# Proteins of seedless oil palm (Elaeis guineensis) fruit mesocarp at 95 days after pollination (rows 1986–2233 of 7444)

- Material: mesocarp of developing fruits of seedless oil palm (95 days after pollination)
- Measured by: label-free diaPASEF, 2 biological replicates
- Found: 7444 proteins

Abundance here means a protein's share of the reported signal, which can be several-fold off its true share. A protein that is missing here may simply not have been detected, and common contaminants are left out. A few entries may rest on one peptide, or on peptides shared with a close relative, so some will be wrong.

XP_010915825.1 protein disulfide isomerase-like 1-5 isoform X1 (ncbi_105040821): 70 ppm; XP_010920650.1 glutathione hydrolase 3 (ncbi_105044445): 70 ppm; XP_010941328.1 SKP1-like protein 1 (ncbi_105059646): 70 ppm; XP_010915824.1 chloroplast processing peptidase (ncbi_105040820): 70 ppm; XP_029124256.1 NAP1-related protein 2 isoform X1 (ncbi_105058325): 70 ppm; XP_010939955.1 uncharacterized protein LOC105058655 (ncbi_105058655): 69 ppm; XP_019703374.1 LOW QUALITY PROTEIN: subtilisin-like protease SBT1.9 (ncbi_105037431): 69 ppm; XP_010939037.1 geranylgeranyl pyrophosphate synthase, chloroplastic/chromoplastic (ncbi_105057980): 69 ppm; XP_010930282.1 probable V-type proton ATPase subunit H (ncbi_105051499): 69 ppm; XP_029119355.1 probable glucan 1,3-beta-glucosidase A (ncbi_105041640): 69 ppm; XP_010924377.1 thioredoxin-like protein CITRX, chloroplastic (ncbi_105047242): 69 ppm; XP_010906169.1 probable glucan endo-1,3-beta-glucosidase A6 (ncbi_105033179): 69 ppm; XP_010922376.1 THO complex subunit 4A (ncbi_105045708): 69 ppm; XP_010922206.1 aspartyl protease 25 (ncbi_105045569): 69 ppm; XP_010916698.1 ubiquitin domain-containing protein 1 (ncbi_105041419): 69 ppm; XP_010936902.1 outer envelope pore protein 24A, chloroplastic (ncbi_105056409): 69 ppm; XP_010933797.2 26S proteasome regulatory subunit RPN13 (ncbi_105054091): 69 ppm; XP_010929928.1 cytochrome P450 71A1 (ncbi_105051280): 69 ppm.
XP_010925717.1 scopoletin glucosyltransferase-like (ncbi_105048192): 69 ppm; XP_010930168.1 plant UBX domain-containing protein 11 (ncbi_105051421): 69 ppm; XP_010910976.1 tetraketide alpha-pyrone reductase 1-like (ncbi_105036957): 69 ppm; XP_010910437.1 chalcone synthase 3 (ncbi_105036364): 69 ppm; XP_010921101.1 peroxidase 4 (ncbi_105044789): 69 ppm; XP_010925875.1 peroxisomal fatty acid beta-oxidation multifunctional protein (ncbi_105048300): 69 ppm; XP_010929007.1 nuclear transcription factor Y subunit C-6 (ncbi_105050619): 69 ppm; XP_019708411.1 mRNA-decapping enzyme-like protein (ncbi_109506282): 69 ppm; XP_010937121.1 protease Do-like 8, chloroplastic isoform X1 (ncbi_105056579): 69 ppm; XP_010912655.1 regulator of nonsense transcripts UPF3 (ncbi_105038521): 69 ppm; XP_010914427.1 mitochondrial import receptor subunit TOM20 (ncbi_105039837): 69 ppm; XP_019704452.1 LOW QUALITY PROTEIN: uncharacterized protein LOC105041010 (ncbi_105041010): 69 ppm; XP_010921021.1 40S ribosomal protein S7 (ncbi_105044731): 69 ppm; XP_010937062.1 aldose 1-epimerase (ncbi_105056540): 68 ppm; XP_010905226.1 thiosulfate sulfurtransferase 16, chloroplastic isoform X1 (ncbi_105032471): 68 ppm; XP_010914823.1 microtubule-associated protein 70-1 (ncbi_105040131): 68 ppm; XP_010916059.1 proton pump-interactor BIP131 (ncbi_105040982): 68 ppm; XP_010941629.1 porphobilinogen deaminase, chloroplastic isoform X1 (ncbi_105059855): 68 ppm.
XP_010918837.1 urease accessory protein G (ncbi_105043117): 68 ppm; XP_010906401.1 psbP domain-containing protein 6, chloroplastic (ncbi_105033338): 68 ppm; XP_010910559.1 long chain acyl-CoA synthetase 4 (ncbi_105036494): 68 ppm; XP_010929423.1 glucan endo-1,3-beta-glucosidase 6 (ncbi_105050902): 68 ppm; XP_010938322.2 UDP-glycosyltransferase 91C1 (ncbi_105057418): 68 ppm; XP_010927830.1 uncharacterized protein LOC105049780 isoform X1 (ncbi_105049780): 68 ppm; XP_010937642.1 60S ribosomal protein L36-3 (ncbi_105056952): 68 ppm; XP_010929652.1 acyl carrier protein 1, chloroplastic (ncbi_105051071): 68 ppm; XP_010909570.1 uncharacterized protein At4g14100 (ncbi_105035646): 68 ppm; XP_010938991.1 uncharacterized protein LOC105057955 (ncbi_105057955): 68 ppm; XP_010942296.1 imidazole glycerol phosphate synthase hisHF, chloroplastic (ncbi_105060331): 68 ppm; XP_010913989.1 chlorophyll a-b binding protein 8, chloroplastic (ncbi_105039517): 68 ppm; XP_010911618.2 protein PHLOEM PROTEIN 2-LIKE A10 (ncbi_105037677): 68 ppm; XP_010914343.1 uncharacterized protein LOC105039773 (ncbi_105039773): 68 ppm; XP_010943930.1 chitin elicitor-binding protein (ncbi_105061543): 68 ppm; XP_010943617.1 uncharacterized protein LOC105061305 (ncbi_105061305): 68 ppm; XP_010928993.1 probable calcium-binding protein CML21 (ncbi_105050612): 68 ppm; XP_010937091.1 V-type proton ATPase subunit D isoform X1 (ncbi_105056563): 68 ppm.
XP_010910164.1 NADH dehydrogenase [ubiquinone] 1 alpha subcomplex subunit 2 (ncbi_105036125): 68 ppm; XP_010943181.1 splicing factor U2af large subunit B isoform X1 (ncbi_105060972): 67 ppm; XP_010927764.1 nuclear transport factor 2B isoform X1 (ncbi_105049723): 67 ppm; XP_010931395.1 V-type proton ATPase subunit E isoform X1 (ncbi_105052321): 67 ppm; XP_010924984.1 protein decapping 5 isoform X1 (ncbi_105047653): 67 ppm; XP_010915023.1 acyl transferase 9 (ncbi_105040265): 67 ppm; XP_019703151.1 small EDRK-rich factor 2 (ncbi_105036313): 67 ppm; XP_010917049.1 malate dehydrogenase, chloroplastic (ncbi_105041737): 67 ppm; XP_019710665.1 phosphoenolpyruvate carboxylase 4 (ncbi_105058702): 67 ppm; XP_019710590.1 ATP-dependent Clp protease proteolytic subunit 6, chloroplastic (ncbi_105058141): 67 ppm; XP_010939741.1 glucose-6-phosphate isomerase 1, chloroplastic (ncbi_105058489): 67 ppm; XP_010936615.1 uncharacterized protein LOC105056200 (ncbi_105056200): 67 ppm; XP_010935123.1 SKP1-like protein 1 (ncbi_105055105): 67 ppm; XP_010939210.1 UDP-arabinopyranose mutase 1 (ncbi_105058110): 67 ppm; XP_010908010.1 leucine--tRNA ligase, cytoplasmic (ncbi_105034513): 67 ppm; XP_010935577.1 uncharacterized protein LOC105055461 isoform X1 (ncbi_105055461): 67 ppm; XP_019705875.1 uncharacterized protein At4g28440-like isoform X1 (ncbi_105045532): 67 ppm; XP_010940407.1 clathrin light chain 2 (ncbi_105058994): 67 ppm.
XP_010943535.1 UBP1-associated protein 2C (ncbi_105061246): 67 ppm; XP_010906316.1 ABC transporter C family member 2 (ncbi_105033279): 67 ppm; XP_010940046.1 peroxisomal membrane protein PEX14 isoform X1 (ncbi_105058727): 67 ppm; XP_010912891.1 26S proteasome non-ATPase regulatory subunit 6 (ncbi_105038726): 67 ppm; XP_010941137.1 vesicle-associated protein 1-2 (ncbi_105059513): 67 ppm; XP_010906723.1 ESCRT-related protein CHMP1B (ncbi_105033562): 67 ppm; XP_010936457.1 protein SPIRAL1-like 3 (ncbi_105056081): 67 ppm; XP_010912722.1 22.0 kDa class IV heat shock protein (ncbi_105038573): 67 ppm; XP_010913679.1 plasma membrane ATPase (ncbi_105039277): 67 ppm; XP_029123806.1 binding partner of ACD11 1 isoform X1 (ncbi_105056546): 66 ppm; XP_010929042.1 serine/threonine-protein kinase D6PKL2 (ncbi_105050644): 66 ppm; XP_010918506.1 probable galacturonosyltransferase-like 3 (ncbi_105042860): 66 ppm; XP_010923896.1 neuroguidin isoform X1 (ncbi_105046858): 66 ppm; XP_029121465.1 LOW QUALITY PROTEIN: protein EMBRYO DEFECTIVE 514 (ncbi_105048661): 66 ppm; XP_010918744.1 uncharacterized protein LOC105043035 (ncbi_105043035): 66 ppm; XP_010926801.1 60S ribosomal protein L7a-1 (ncbi_105048977): 66 ppm; XP_010911881.1 acyl transferase 5 (ncbi_105037913): 66 ppm; XP_010922398.1 diaminopimelate epimerase, chloroplastic (ncbi_105045726): 66 ppm.
XP_010927749.1 G-type lectin S-receptor-like serine/threonine-protein kinase At2g19130 (ncbi_105049707): 66 ppm; XP_010941500.1 DEAD-box ATP-dependent RNA helicase 46 (ncbi_105059770): 66 ppm; XP_010913485.1 peroxidase 63 (ncbi_105039154): 66 ppm; XP_010918272.1 L-type lectin-domain containing receptor kinase IV.1-like (ncbi_105042672): 66 ppm; XP_010930249.1 putative RNA-binding protein Luc7-like 2 isoform X1 (ncbi_105051476): 66 ppm; XP_010942404.1 NDR1/HIN1-like protein 12 (ncbi_105060421): 66 ppm; XP_010919048.1 uncharacterized protein LOC105043266 (ncbi_105043266): 66 ppm; XP_010917594.1 glutathione reductase, chloroplastic isoform X1 (ncbi_105042176): 66 ppm; XP_010911973.1 fructose-1,6-bisphosphatase, cytosolic (ncbi_105038009): 66 ppm; XP_010930234.1 probable membrane-associated 30 kDa protein, chloroplastic (ncbi_105051466): 66 ppm; XP_010916977.1 uncharacterized oxidoreductase At4g09670 (ncbi_105041682): 66 ppm; XP_029121412.1 uncharacterized protein LOC105048428 isoform X1 (ncbi_105048428): 66 ppm; XP_010917488.1 mitochondrial pyruvate carrier 1 isoform X1 (ncbi_105042091): 65 ppm; XP_010943670.1 UBP1-associated protein 2A (ncbi_105061350): 65 ppm; XP_010943866.1 pyruvate dehydrogenase (acetyl-transferring) kinase, mitochondrial (ncbi_105061503): 65 ppm; XP_010911818.1 uncharacterized protein LOC105037892 (ncbi_105037892): 65 ppm; XP_019703230.1 multiple organellar RNA editing factor 2, chloroplastic (ncbi_105036725): 65 ppm; XP_010915083.1 polyadenylate-binding protein 3 (ncbi_105040308): 65 ppm.
XP_029121635.1 sm-like protein LSM8 isoform X1 (ncbi_105047393): 65 ppm; XP_010913058.1 eukaryotic translation initiation factor 3 subunit H isoform X1 (ncbi_105038843): 65 ppm; XP_010939624.1 elongation factor 1-alpha (ncbi_105058399): 65 ppm; XP_010923146.1 uncharacterized protein LOC105046292 (ncbi_105046292): 65 ppm; XP_010919331.1 uncharacterized protein LOC105043471 (ncbi_105043471): 65 ppm; XP_010937832.1 serine carboxypeptidase-like 27 (ncbi_105057079): 65 ppm; XP_029117499.1 ubiquitin-fold modifier-conjugating enzyme 1 isoform X1 (ncbi_105034554): 65 ppm; XP_010912050.1 small glutamine-rich tetratricopeptide repeat-containing protein (ncbi_105038056): 65 ppm; XP_010920312.1 heterogeneous nuclear ribonucleoprotein 1 (ncbi_105044197): 65 ppm; XP_010906746.1 uncharacterized protein LOC105033580 (ncbi_105033580): 65 ppm; XP_010928835.1 rhodanese-like domain-containing protein 9, chloroplastic (ncbi_105050487): 65 ppm; XP_010942184.1 nucleobase-ascorbate transporter 6 (ncbi_105060258): 64 ppm; XP_010942947.1 subtilisin-like protease SBT1.2 (ncbi_105060813): 64 ppm; XP_010943608.1 cysteine proteinase 1 (ncbi_105061301): 64 ppm; XP_019704871.1 splicing factor 3B subunit 1 (ncbi_105041847): 64 ppm; XP_010905229.1 LOW QUALITY PROTEIN: heterodimeric geranylgeranyl pyrophosphate synthase small subunit, chloroplastic (ncbi_105032472): 64 ppm; XP_010931621.1 electron transfer flavoprotein subunit alpha, mitochondrial isoform X1 (ncbi_105052492): 64 ppm; XP_010937626.1 glucan endo-1,3-beta-glucosidase (ncbi_105056938): 64 ppm.
XP_010932203.1 probable 2-oxoglutarate-dependent dioxygenase At3g50210 (ncbi_105052913): 64 ppm; XP_010941770.1 uncharacterized protein LOC105059941 (ncbi_105059941): 64 ppm; XP_010923220.1 NADPH-dependent aldo-keto reductase, chloroplastic (ncbi_105046353): 64 ppm; XP_029120279.1 nuclear transcription factor Y subunit B-1 isoform X1 (ncbi_105044658): 64 ppm; XP_010912804.1 ATP-dependent (S)-NAD(P)H-hydrate dehydratase (ncbi_105038634): 64 ppm; XP_010943184.1 COP9 signalosome complex subunit 4 (ncbi_105060973): 64 ppm; XP_010923844.1 ATP synthase gamma chain 1, chloroplastic (ncbi_105046816): 64 ppm; XP_010936201.1 branched-chain-amino-acid aminotransferase 5, chloroplastic (ncbi_105055889): 64 ppm; XP_010925824.1 protein SGT1 homolog isoform X1 (ncbi_105048261): 64 ppm; XP_010921202.1 60S ribosomal protein L10 (ncbi_105044858): 64 ppm; XP_019709983.1 uncharacterized protein LOC105057868 isoform X1 (ncbi_105057868): 64 ppm; XP_010939022.1 ruvB-like 2 (ncbi_105057972): 64 ppm; XP_010914071.1 eukaryotic translation initiation factor 3 subunit C (ncbi_105039578): 63 ppm; XP_029117204.1 dolichyl-diphosphooligosaccharide--protein glycosyltransferase subunit 2 (ncbi_105033620): 63 ppm; XP_010914425.1 protein RALF-like 33 (ncbi_105039833): 63 ppm; XP_029118316.1 5'-3' exoribonuclease 2 isoform X1 (ncbi_105038031): 63 ppm; XP_010907538.1 ferredoxin-A (ncbi_105034183): 63 ppm; XP_010916034.1 trans-resveratrol di-O-methyltransferase (ncbi_105040966): 63 ppm.
XP_010913209.1 putative BPI/LBP family protein At1g04970 (ncbi_105038962): 63 ppm; XP_010934539.1 glucan endo-1,3-beta-glucosidase 4 isoform X1 (ncbi_105054662): 63 ppm; XP_010906386.1 LOW QUALITY PROTEIN: T-complex protein 1 subunit eta-like (ncbi_105033328): 63 ppm; XP_010924136.1 ATP-dependent Clp protease proteolytic subunit 3, chloroplastic (ncbi_105047049): 63 ppm; XP_010917653.1 early nodulin-93 isoform X1 (ncbi_105042231): 63 ppm; XP_010937317.1 sm-like protein LSM1B (ncbi_105056709): 63 ppm; XP_010920706.1 psbP-like protein 1, chloroplastic isoform X1 (ncbi_105044486): 63 ppm; XP_010921457.1 nodal modulator 1 isoform X1 (ncbi_105045008): 63 ppm; XP_010937382.1 40S ribosomal protein S6 (ncbi_105056777): 63 ppm; XP_010935142.3 LOW QUALITY PROTEIN: basic blue protein (ncbi_105055118): 63 ppm; XP_010939739.1 protein CURVATURE THYLAKOID 1D, chloroplastic (ncbi_105058487): 63 ppm; XP_010906216.1 protein transport protein Sec61 subunit alpha (ncbi_105033214): 63 ppm; XP_010922509.1 nuclear transcription factor Y subunit B isoform X1 (ncbi_105045808): 63 ppm; XP_010922252.1 4-diphosphocytidyl-2-C-methyl-D-erythritol kinase, chloroplastic (ncbi_105045599): 63 ppm; XP_010912402.1 transcription factor VIP1 (ncbi_105038330): 63 ppm; XP_010922857.1 craniofacial development protein 1 (ncbi_105046062): 63 ppm; XP_010919930.1 polyadenylate-binding protein-interacting protein 9 (ncbi_105043900): 63 ppm; XP_029121103.1 plastidial pyruvate kinase 2 isoform X1 (ncbi_105047533): 63 ppm.
XP_010907691.1 uncharacterized protein LOC105034297 (ncbi_105034297): 63 ppm; XP_010936892.1 uncharacterized protein LOC105056401 (ncbi_105056401): 63 ppm; XP_010924730.1 uncharacterized protein LOC105047490 (ncbi_105047490): 63 ppm; XP_010914839.1 50S ribosomal protein L18, chloroplastic (ncbi_105040137): 63 ppm; XP_010938522.1 iron-sulfur assembly protein IscA-like 2, mitochondrial (ncbi_105057576): 62 ppm; XP_010918036.1 uncharacterized protein LOC105042494 (ncbi_105042494): 62 ppm; XP_010939510.1 3-oxoacyl-[acyl-carrier-protein] synthase III, chloroplastic (ncbi_105058326): 62 ppm; XP_019704856.1 peptidyl-prolyl cis-trans isomerase CYP38, chloroplastic isoform X1 (ncbi_105047935): 62 ppm; XP_010915644.1 isocitrate dehydrogenase (ncbi_105040690): 62 ppm; XP_010920671.1 organelle RRM domain-containing protein 2, mitochondrial (ncbi_105044459): 62 ppm; XP_010942080.1 early nodulin-like protein 3 (ncbi_105060170): 62 ppm; XP_010937945.1 40S ribosomal protein S7 (ncbi_105057155): 62 ppm; XP_010929739.1 ankyrin repeat and SAM domain-containing protein 6 (ncbi_105051136): 62 ppm; XP_010928400.1 methylthioribose kinase (ncbi_105050177): 62 ppm; XP_029121745.1 heat shock 70 kDa protein, mitochondrial (ncbi_105049381): 62 ppm; XP_019708999.1 THO complex subunit 4D isoform X1 (ncbi_105053448): 62 ppm; XP_010921132.1 uncharacterized protein LOC105044812 isoform X1 (ncbi_105044812): 62 ppm; XP_010909539.1 AP-4 complex subunit epsilon isoform X1 (ncbi_105035626): 62 ppm.
XP_010918360.1 aspartyl protease family protein 2 (ncbi_105042749): 62 ppm; XP_010939357.1 probable zinc metallopeptidase EGY3, chloroplastic (ncbi_105058198): 62 ppm; XP_010905583.1 uncharacterized protein LOC105032743 (ncbi_105032743): 62 ppm; XP_010919883.1 uric acid degradation bifunctional protein TTL isoform X1 (ncbi_105043855): 62 ppm; XP_010938405.1 sm-like protein LSM4 (ncbi_105057481): 62 ppm; XP_019707971.1 probable inactive UDP-arabinopyranose mutase 2 (ncbi_109504749): 62 ppm; XP_010932391.1 flowering locus K homology domain (ncbi_105053066): 62 ppm; XP_010918691.1 translin isoform X1 (ncbi_105042995): 62 ppm; XP_010939215.1 uncharacterized protein At4g14342 (ncbi_105058116): 61 ppm; XP_010939865.1 peroxisomal (S)-2-hydroxy-acid oxidase GLO4 (ncbi_105036923): 61 ppm; XP_010942942.1 subtilisin-like protease SBT5.4 (ncbi_105060807): 61 ppm; XP_010934992.1 pyruvate kinase isozyme G, chloroplastic isoform X1 (ncbi_105055006): 61 ppm; XP_010910495.1 putative UDP-rhamnose:rhamnosyltransferase 1 (ncbi_105036425): 61 ppm; XP_010911260.1 chlorophyll a-b binding protein CP26, chloroplastic-like (ncbi_105037272): 61 ppm; XP_010913587.1 probable acyl-activating enzyme 17, peroxisomal isoform X1 (ncbi_105039209): 61 ppm; XP_010916118.1 DNA-binding protein DDB_G0278111 (ncbi_105041026): 61 ppm; XP_010919956.1 probable ADP-ribosylation factor GTPase-activating protein AGD8 (ncbi_105043926): 61 ppm; XP_010934675.1 hypersensitive-induced response protein 4 isoform X1 (ncbi_105054782): 61 ppm.
XP_010906367.1 WD-40 repeat-containing protein MSI4 (ncbi_105033298): 61 ppm; XP_010935166.1 ras-related protein Rab7 isoform X1 (ncbi_105055106): 61 ppm; XP_010924977.1 uncharacterized protein LOC105047651 (ncbi_105047651): 61 ppm; XP_010916600.1 uncharacterized TPR repeat-containing protein At1g05150 (ncbi_105041356): 61 ppm; XP_010935006.1 18.9 kDa heat shock protein (ncbi_105055017): 61 ppm; XP_010911215.1 probably inactive leucine-rich repeat receptor-like protein kinase At5g48380 (ncbi_105037222): 61 ppm; XP_029121513.1 40S ribosomal protein S8 isoform X1 (ncbi_105048887): 61 ppm; XP_010933513.1 pyruvate kinase isozyme G, chloroplastic (ncbi_105053882): 61 ppm; XP_029123034.1 heterogeneous nuclear ribonucleoprotein Q (ncbi_105053718): 61 ppm; XP_010940695.1 ribokinase (ncbi_105059168): 61 ppm; XP_010905100.1 heavy metal-associated isoprenylated plant protein 39 (ncbi_105032359): 60 ppm; XP_010933851.1 uncharacterized protein LOC105054115 (ncbi_105054115): 60 ppm; XP_010911579.1 uncharacterized protein LOC105037637, partial (ncbi_105037637): 60 ppm; XP_010939840.1 26S proteasome regulatory subunit 7 (ncbi_105058575): 60 ppm; XP_010935461.1 eukaryotic initiation factor 4A-3 (ncbi_105055377): 60 ppm; XP_010912447.1 60S ribosomal protein L3 (ncbi_105038358): 60 ppm; XP_010941331.1 protein FREE1 (ncbi_105059649): 60 ppm; XP_010932135.1 uncharacterized protein At2g39795, mitochondrial (ncbi_105052864): 60 ppm.
XP_029122197.1 proliferating cell nuclear antigen (ncbi_105050563): 60 ppm; XP_029122066.1 cytosolic enolase 3 isoform X1 (ncbi_105050564): 60 ppm; XP_010921160.1 probable inactive serine/threonine-protein kinase scy1 isoform X1 (ncbi_105044831): 60 ppm; XP_010942533.1 subtilisin-like protease SBT5.3 isoform X1 (ncbi_105060494): 60 ppm; XP_010937844.1 phosphoinositide phospholipase C 4 isoform X1 (ncbi_105057087): 60 ppm; XP_010910610.1 ABC transporter G family member 36 (ncbi_105036551): 60 ppm; XP_010906354.2 LOW QUALITY PROTEIN: protein YABBY 2 (ncbi_105033314): 60 ppm; XP_010936731.1 peroxisomal membrane protein PEX14 (ncbi_105056287): 59 ppm; XP_010908336.1 guanosine nucleotide diphosphate dissociation inhibitor 1 (ncbi_105034762): 59 ppm; XP_010909098.1 peptidyl-prolyl cis-trans isomerase FKBP16-3, chloroplastic (ncbi_105035280): 59 ppm; XP_010925454.1 heterogeneous nuclear ribonucleoprotein 1 (ncbi_105047986): 59 ppm; XP_010927937.1 alanine--tRNA ligase (ncbi_105049860): 59 ppm; XP_010943127.1 tuliposide A-converting enzyme 2, chloroplastic-like (ncbi_105060935): 59 ppm; XP_010933482.1 abscisic acid receptor PYR1 (ncbi_105053864): 59 ppm; XP_010934499.1 heavy metal-associated isoprenylated plant protein 39 (ncbi_105054633): 59 ppm; XP_029123950.1 phosphoinositide phospholipase C 2 (ncbi_105057088): 59 ppm; XP_010940140.1 RNA-binding protein 33 (ncbi_105058792): 59 ppm; XP_010929848.1 probably inactive leucine-rich repeat receptor-like protein kinase At3g28040 (ncbi_105051222): 59 ppm.
XP_010935811.2 protein BTR1 (ncbi_105055619): 59 ppm; XP_010925768.1 uncharacterized protein LOC105048223 isoform X1 (ncbi_105048223): 59 ppm; XP_010907436.1 NADP-dependent D-sorbitol-6-phosphate dehydrogenase (ncbi_105034107): 59 ppm; XP_010916008.1 uncharacterized protein At4g28440 (ncbi_105040945): 59 ppm; XP_010905108.1 probable ascorbate-specific transmembrane electron transporter 1 (ncbi_105032364): 59 ppm; XP_010905780.1 ruBisCO large subunit-binding protein subunit beta, chloroplastic isoform X1 (ncbi_105032887): 59 ppm; XP_010937186.1 uncharacterized protein LOC105056625 (ncbi_105056625): 59 ppm; XP_019709014.1 acylamino-acid-releasing enzyme 1 isoform X1 (ncbi_105053423): 59 ppm; XP_010942090.1 26S proteasome non-ATPase regulatory subunit 9 (ncbi_105060179): 59 ppm; XP_010906112.1 thaumatin-like protein 1 (ncbi_105033131): 59 ppm; XP_010905074.1 uncharacterized protein LOC105032341 isoform X1 (ncbi_105032341): 59 ppm; XP_010932251.1 eukaryotic translation initiation factor 4B1 (ncbi_105052963): 59 ppm; XP_010934574.1 probable acetyltransferase NATA1-like (ncbi_105054702): 58 ppm; XP_010942149.1 aspartate aminotransferase, chloroplastic isoform X1 (ncbi_105060235): 58 ppm.